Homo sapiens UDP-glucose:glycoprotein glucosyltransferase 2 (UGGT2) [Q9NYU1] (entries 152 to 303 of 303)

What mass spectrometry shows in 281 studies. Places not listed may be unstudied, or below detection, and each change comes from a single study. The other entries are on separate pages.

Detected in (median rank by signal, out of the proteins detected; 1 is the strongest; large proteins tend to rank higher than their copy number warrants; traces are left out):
THP-1 macrophages: no. 4300 of 7100 (1 study)
urothelial cells (Homo sapiens with BK polyomavirus): no. 4500 of 7500 (1 study)
K562 cells: no. 4400 of 7500 (3 studies, 3300 to 5100)
colon organoids: no. 4400 of 7500 (1 study)
cancer cell lines: no. 4400 of 7300 (1 study)
HAP1 cells: no. 4400 of 7400 (6 studies, 2800 to 5100)
aortic endothelial cells: no. 4800 of 8600 (1 study)
ovarian tumor: no. 4500 of 7700 (2 studies, 2900 to 6200)
lung: no. 4900 of 8800 (1 study)
HPAC cells: no. 4100 of 6100 (1 study)
urothelial cells: no. 4500 of 7500 (1 study)
SU.86.86 cells: no. 4700 of 7900 (1 study)
Huh7 cells: no. 4800 of 8200 (5 studies, 3400 to 4900)
brain endothelial cells: no. 4900 of 8500 (1 study)
HepG2 cells: no. 4800 of 8200 (8 studies, middle half 3800 to 5400)
MIA PaCa-2 cells: no. 4500 of 7000 (1 study)
induced pluripotent stem cells: no. 4800 of 7800 (3 studies, 4500 to 4800)
SK-MEL-28 cells: no. 5600 of 11000 (1 study)
SW480 cells: no. 4800 of 7900 (3 studies, 4300 to 5500)
BLM cells: no. 4800 of 7700 (1 study)
skin tumor: no. 4400 of 6500 (1 study)
SK-MEL-2 cells: no. 4900 of 8000 (1 study)
OVCAR-3 cells: no. 5100 of 8700 (2 studies, 3700 to 6500)
leukemic stem/progenitor cells: no. 4900 of 7800 (1 study)
patient-derived tumoroids: no. 4500 of 6600 (1 study)
lung endothelial cells: no. 5200 of 8500 (1 study)
MCF7 cells: no. 4700 of 6900 (3 studies, 2300 to 5600)
kidney endothelial cells: no. 5200 of 8500 (1 study)
HEK293T cells: no. 5000 of 7700 (4 studies, 2200 to 6900)
NCI-H1975 cells: no. 5100 of 7900 (1 study)
SK-MEL-147 cells: no. 5100 of 8000 (1 study)
MD55A3 cells: no. 5000 of 7700 (1 study)
HT-29 cells: no. 5500 of 9100 (3 studies, 1300 to 6300)
iPSC-derived cardiac cells: no. 4700 of 6800 (1 study)
Mast97 cells: no. 5400 of 8700 (1 study)
KBM-7 cells: no. 5000 of 7500 (1 study)
lymphoma cell lines: no. 5500 of 9100 (1 study)
endothelial colony forming cells: no. 5300 of 8300 (1 study)
pancreatic tumor: no. 5300 of 8200 (2 studies, 5100 to 5400)
KCNR cells: no. 5500 of 8700 (1 study)
PANC-1 cells: no. 5400 of 8500 (2 studies, 5300 to 5500)
iPSC-derived retinal pigment epithelium: no. 5100 of 7600 (1 study)
PC-3 cells: no. 5900 of 9000 (1 study)
MAST109 cells: no. 5900 of 8700 (1 study)
KYSE-270 cells: no. 5800 of 8300 (1 study)
mobilized peripheral blood CD34+ cells: no. 5800 of 8300 (1 study)
DLD-1 cells: no. 6200 of 9300 (2 studies, 5900 to 6500)

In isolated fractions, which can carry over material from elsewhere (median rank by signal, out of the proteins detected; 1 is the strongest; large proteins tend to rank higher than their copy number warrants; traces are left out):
frontal cortex, aggregate-depleted supernatant: no. 68 of 1500 (1 study)
HEK293T cells, REEP5-positive ER membrane vesicles: no. 320 of 3700 (1 study)
metastatic melanoma tissue, extracellular vesicles: no. 630 of 6000 (1 study)
glioblastoma cells, mitochondria-associated membranes: no. 740 of 7500 (1 study)
MDA-MB-231 cells, mitochondria: no. 450 of 2100 (1 study)
HEK293F cells, cytoplasm: no. 790 of 5700 (1 study)
HEK293T cells, SEC61b-positive ER membrane vesicles: no. 480 of 1700 (1 study)
retinal pigment epithelium, mitochondria-enriched fraction: no. 780 of 4100 (1 study)
fibroblasts, organelles: no. 1000 of 6700 (1 study)
fibroblasts, organelles (Homo sapiens with Murine respirovirus): no. 1100 of 6700 (1 study)
HEK293T cells, microsomes: no. 1500 of 6400 (1 study)
fibroblasts, nucleus (Homo sapiens with Murine respirovirus): no. 1600 of 6600 (1 study)
fibroblasts, nucleus: no. 1600 of 6600 (1 study)
engineered vascular tissue, ECM-enriched extract (guanidine): no. 2300 of 7800 (1 study)

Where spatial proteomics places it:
endoplasmic reticulum: MRC-5 cells, fibroblasts, U2OS cells, HEK293 cells

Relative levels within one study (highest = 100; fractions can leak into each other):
thyroid cancer cells 100, urinary tract cancer cells 93, soft tissue cancer cell lines 88, central nervous system cancer cell lines 84, down to haematopoietic and lymphoid cancer cell lines 34
BT-549 cells 100, HCC1187 cells 48, HCC1569 cells 48, HCC1937 cells 37, down to LCC2 cells 24
MDA-MB-157 cells 100, HCC38 cells 63, CAL-51 cells 48, HCC1143 cells 47, down to HCC1419 cells 28
BT-549 cells 100, MDA-MB-468 cells 52, MDA-MB-231 cells 51, HCC1599 cells 41, down to MDA-MB-453 cells 31
hepatic stellate cells 100, liver sinusoidal endothelial cells 29
foreskin fibroblasts 100, embryoid bodies 14, induced pluripotent stem cells 14
foreskin fibroblasts 100, embryoid bodies 49, embryonic stem cells 43
iPSC-derived endothelial cells 100, HUVEC 27, induced pluripotent stem cells 19
RPE1 cells 100, HCT116 cells 63, HEK293T cells 41, U2OS cells 37
SNU-387 cells 100, HuH-6 cells 68, SNU-182 cells 67, Huh7 cells 58, down to HuH-1 cells 6
LPS141 cells 100, A431 cells 48, SK-MEL-2 cells 36, BLM cells 34, down to MCF7 cells 24
PH5CH-LTm cells 100, PH5CM-LTb1 cells 86, SNU-387 cells 60, Huh-6 cells 41, down to HuH-1 cells 4
fractions of HEK293T cells: REEP5-positive ER membrane vesicles 100, microsomes 17, whole 8
fractions of HEK293T cells: SEC61b-positive ER membrane vesicles 100, microsomes 20, whole 12
fractions of MDA-MB-231 cells: motile vesicles 100, blebbisomes 47, large extracellular vesicles 40, small extracellular vesicles 23

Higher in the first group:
human 1BR3-hTERT immortalized fibroblasts; 6 Gy irradiation (48 h) vs untreated, in PBRM1 knockout cells: 1.4-fold (n=2)
human BT-549 breast cancer cells vs human MCF-10A breast epithelial cells; BT-549 triple-negative breast cancer cells vs non-tumorigenic MCF-10A cells: 11-fold (n=9)
human HEK293 cells; ATP5F1B knockout vs wild type: 1.9-fold (n=3)
human HEK293T cells; chronic heat stress 39 °C for 4 days vs 37 °C, Hsp90β knockout: 2.6-fold (n=3)
H9 human embryonic stem cells differentiating into induced neurons by NGN2 induction; day 1 vs day 0 of neuronal differentiation: 1.5-fold (n=2)
H9 human embryonic stem cells differentiating into induced neurons by NGN2 induction; day 2 vs day 0 of neuronal differentiation: 1.8-fold (n=2)
day-12 induced neurons derived from human H9 embryonic stem cells; FAM134A/B/C, TEX264 and CCPG1 quintuple knockout vs wild type: 1.5-fold (n=3)
human iPSC-derived endothelial cells vs human induced pluripotent stem cells; iPSC-derived endothelial cells (day 21) vs undifferentiated iPSCs: 5.2-fold (n=3)
human induced pluripotent stem cells differentiated into keratinocytes in culture; day 17 of differentiation vs day 0: 2-fold (n=5)
human Ff-I01 iPSCs differentiated into hepatocyte-like cells in 2D culture; day 4 of differentiation vs day 0 iPSCs: 1.5-fold (n=2)
human Ff-I01 iPSCs differentiated into hepatocyte-like cells in 2D culture; day 11 of differentiation vs day 0 iPSCs: 2-fold (n=3)
human Ff-I01 iPSCs differentiated into hepatocyte-like cells in 2D culture; day 13 of differentiation vs day 0 iPSCs: 3.4-fold (n=3)
human Ff-I01 iPSCs differentiated into hepatocyte-like cells in 2D culture; day 17 of differentiation vs day 0 iPSCs: 5.4-fold (n=2)
human Ff-I01 iPSCs differentiated into hepatocyte-like cells in 2D culture; day 21 of differentiation vs day 0 iPSCs: 4.1-fold (n=3)
human K029A melanoma cells; chronic BRAF-inhibitor resistant vs parental, both DMSO-treated: 1.5-fold (n=3)
human MDA-MB-231 breast cancer cells; palbociclib (7 days) vs DMSO, in serum-containing medium: 1.4-fold (n=2)
human MDA-MB-231 breast cancer cells; palbociclib (7 days) vs DMSO, serum-free medium for the last 24 h: 1.4-fold (n=3)
human OMM2.5 uveal melanoma cells expressing Cas9 with a doxycycline-inducible CDS2 sgRNA; doxycycline-induced CDS2 knockout vs DMSO vehicle: 1.5-fold (n=3)
human high-grade serous ovarian cancer cells; BCL2 inhibitor (72 h) vs DMSO: 1.6-fold (n=3)
human pancreatic ductal adenocarcinoma cells; JWJ-01-306 (5 days) vs DMSO: 1.9-fold (n=3)
human pancreatic ductal adenocarcinoma cells; sotorasib plus JWJ-01-306 vs sotorasib alone (5 days): 1.5-fold (n=3)
pancreatic cells differentiated in vitro from human embryonic stem cell line HUES8; day 59 duct-like organoids vs day 13 pancreatic progenitors: 1.4-fold (n=3)
human PC3 prostate cancer cells vs human RWPE-1 benign prostate epithelial cells; PC3 prostate cancer cells vs benign RWPE-1 cells, both in MEM: 1.7-fold (n=3)
human RPE1 cells arrested in G1 with palbociclib; palbociclib 6 days vs 2 days: 1.3-fold (n=3)
human SH-SY5Y neuroblastoma cells; FT671 vs DMSO, undifferentiated: 1.7-fold (n=3)
human naive pluripotent stem cells differentiated in 2D culture toward trophectoderm; 2% DMSO vs N2B27 medium without DMSO: 1.5-fold

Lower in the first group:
human oocytes and preimplantation embryos from clinically discarded material; 2-cell embryo vs germinal vesicle oocyte: 210-fold (n=2)
human A375 melanoma cells; riboflavin-deficient vs 1 µM riboflavin medium, 144 h: 1.6-fold (n=5)
human A375 melanoma cells; CR-1-31-B (10 nM, 36 h) vs DMSO: 1.7-fold (n=4)
BRAF-inhibitor-resistant human A375R melanoma cells selected with PLX4032 vs human A375 melanoma cells; BRAF-inhibitor-resistant A375R vs parental A375, both DMSO-treated: 1.7-fold (n=4)
primary normal human bronchial epithelial cells (NHBE) grown in culture; DZNep vs vehicle, mock-infected: 2.1-fold (n=6)
cultured human cells (FamC set); Torin vs DMSO: 1.5-fold (n=4)
cultured human cells (FamB set); Torin vs DMSO: 1.4-fold (n=4)
normal human dermal fibroblasts cultured in vitro; conversion into adipocyte-like cells vs non-converted fibroblasts: 7.3-fold (n=6)
human neural stem cells differentiated in culture for 14 days vs human neural stem cells in culture; 14 days of differentiation (PBS) vs undifferentiated: quantified only in undifferentiated (n=3)
human neocortex-derived neuroepithelial stem cell cultures; 120 days of differentiation vs undifferentiated stem cells: 2.4-fold (n=2)
human HCT116 cells; indisulam (24 h) vs DMSO: 1.8-fold (n=6)
human Flp-In T-REx HEK293 cells inducibly expressing V5-FLAG-tagged GCase or empty vector; E326K GCase overexpression vs empty vector: 1.7-fold (n=2)
human Flp-In T-REx HEK293 cells inducibly expressing V5-FLAG-tagged GCase or empty vector; L444P GCase overexpression vs empty vector: 1.7-fold (n=2)
induced hepatocytes differentiated from human iPSCs in culture vs human induced pluripotent stem cells; induced hepatocytes vs iPSCs, both control: quantified only in iPSC control (n=5)
H9 human embryonic stem cells differentiating into induced neurons by NGN2 induction; day 8 vs day 0 of neuronal differentiation: 1.8-fold (n=2)
H9 human embryonic stem cells differentiating into induced neurons by NGN2 induction; day 10 vs day 0 of neuronal differentiation: 2.4-fold (n=2)
H9 human embryonic stem cells differentiating into induced neurons by NGN2 induction; day 12 vs day 0 of neuronal differentiation: 3.1-fold (n=2)
human iPSC-derived cells carrying doxycycline-inducible NGN2, cultured feeder-free; day 7 of neuronal induction vs undifferentiated iPSCs: 2.8-fold (n=3)
human iPSC-derived cells carrying doxycycline-inducible NGN2, cultured feeder-free; day 14 of neuronal induction vs undifferentiated iPSCs: 2.1-fold (n=3)
human induced pluripotent stem cells 201B7 vs human dermal fibroblasts HDF1388 in culture; iPSC 201B7 vs parental dermal fibroblasts: 2.7-fold (n=3)
human KOLF2.1J iPSCs differentiated into neurons in culture; day 7 of neuronal differentiation vs undifferentiated iPSCs: 43-fold (n=5)
human NB1 neuroblastoma cells; ALKAL2 with lorlatinib vs ALKAL2 alone, 24 h: 1.4-fold (n=2)
human PSN1 pancreatic cancer cells; JNJ-64619178 plus indisulam (96 h) vs DMSO: 2-fold (n=8)
human RPE1 cells arrested in G1 with palbociclib; enlarged cells vs contact-inhibited cells, both in palbociclib for 6 days: 1.5-fold (n=3)
human SUM159 breast cancer cells; MZ1-resistant vs parental: 1.8-fold (n=4)

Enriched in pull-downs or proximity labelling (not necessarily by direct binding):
anti-FLAG pull-downs from human 293FT cells; FLAG-SPSB1 pull-down vs empty vector pull-down: quantified only in SPSB1 bait (n=4)
anti-HA pull-downs from human A375 melanoma cells; HA-EDEM2 pull-down vs empty vector pull-down: 76-fold (n=3)
anti-FLAG pull-downs from human cells expressing FLAG-tagged constructs; RP11-433J24.5 microprotein pull-down vs FLAG control: quantified only in RP11-433J24.5 bait (n=3)
anti-FLAG pull-downs from human cultured cells; COA7-Flag pull-down vs wild-type control, Triton X-100: 2.1-fold (n=3)
co-immunoprecipitates from transfected human cells; IL-12alpha co-IP vs empty vector, both UV-irradiated: 33-fold (n=3)
co-immunoprecipitates from transfected human cells; IL-23alpha co-IP vs empty vector, both UV-irradiated: 38-fold (n=3)
streptavidin pull-downs from human primary fibroblasts expressing PRSS35-BirA-HA; PRSS35-BirA-HA induced with doxycycline vs uninduced vehicle control: quantified only in Dox PRSS35-BirA (n=3)
streptavidin pull-downs of miniTurbo proximity labelling in human Flp-In T-REx 293 cells; LYN-miniTurbo pull-down vs GFP-miniTurbo, both DMSO: 5.4-fold (n=3)
streptavidin pull-downs from human HEK293T (Flp-In T-REx 293) cells with tetracycline-induced expression of the biotin ligase BirA*, grown with biotin; PSMA4-BirA* pull-down vs BirA* alone: 5.2-fold (n=4)
streptavidin pull-downs of biotinylated proteins from human HEK293T cells transiently expressing APEX2 fusion proteins; GPER1-APEX2 proximity labelling vs APEX2-NES control: quantified only in GPER1-APEX2 (n=3)
streptavidin pull-downs of biotinylated proteins from human HEK293T cells transiently expressing APEX2 fusion proteins; GPER1-APEX2 with estradiol vs APEX2-NES control: quantified only in GPER1-APEX2 + E2 (n=3)
streptavidin pull-downs of biotinylated proteins from human MRC-5/hTERT lung fibroblasts expressing TurboID fusions; IFNAR1-TurboID vs Lyn11-GFP-TurboID, both with IFN-α2 for 20 min: quantified only in IFNAR1 20 min (n=3)
streptavidin pull-downs of biotinylated proteins from human MRC-5/hTERT lung fibroblasts expressing TurboID fusions; IFNAR1-TurboID vs Lyn11-GFP-TurboID, both with IFN-α2 for 60 min: quantified only in IFNAR1 60 min (n=3)

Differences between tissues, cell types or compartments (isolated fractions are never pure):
Homo sapiens; fibroblasts vs iPSCs: 7-fold higher (n=3)
Homo sapiens; foreskin fibroblasts vs H9 embryonic stem cells: 1.7-fold higher (n=3)
Homo sapiens; foreskin fibroblasts vs HS980 embryonic stem cells: 2.3-fold higher (n=3)
Homo sapiens; immortalized HCMEC/D3 cells vs primary HBMVEC: 1.6-fold lower (n=3)
Homo sapiens HEK293F cells; nuclear fraction vs cytoplasmic fraction: quantified only in cytoplasm input (n=4)
human HEK293T cells expressing cleavable epitope-tagged REEP5; microsomes vs cell lysate: 2-fold higher (n=3)
human HEK293T cells expressing cleavable epitope-tagged SEC61b; microsomes vs cell lysate: 1.6-fold higher (n=3)
laser-microdissected formalin-fixed paraffin-embedded lung sections from people with idiopathic pulmonary fibrosis; blood vessels vs alveoli: 5.4-fold higher (n=3)
extracellular vesicles from human MDA-MB-231 breast cancer cells; MoVes vs small EVs: 4.5-fold higher (n=3)
Homo sapiens; fibroblast-like synoviocytes vs mesenchymal stromal cells: 5.8-fold lower (n=5)

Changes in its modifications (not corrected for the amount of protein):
K5 acetylation (Q9NYU1): human HAP1 cells; MS-275 (3 µM, 24 h) vs untreated: 1.3-fold higher (n=3)